2-Methylglyceric acid

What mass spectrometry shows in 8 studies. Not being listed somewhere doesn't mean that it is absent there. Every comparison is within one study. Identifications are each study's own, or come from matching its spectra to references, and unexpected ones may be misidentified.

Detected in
- cultured cells (Acinetobacter johnsonii) | 1 study
- cultured cells (Acinetobacter radioresistens) | 1 study
- blood plasma (Bos taurus) | 1 study
- uterine fluid (Bos taurus) | 1 study
- whole body (Drosophila melanogaster) | 1 study
- head (Drosophila melanogaster) | 1 study
- cultured cells (Escherichia coli) | 1 study
- feces (Felis catus) | 1 study
- cultured cells (Saccharomyces cerevisiae) | 1 study

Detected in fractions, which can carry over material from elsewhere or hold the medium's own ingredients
- cultured cells, culture medium (Acinetobacter johnsonii) | 1 study
- cultured cells, culture medium (Acinetobacter radioresistens) | 1 study
- cultured cells, culture medium (Escherichia coli) | 1 study

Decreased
- clindamycin with placebo (days 26-28) vs baseline — feces of healthy adult domestic shorthair cats — 3.4x (n=8)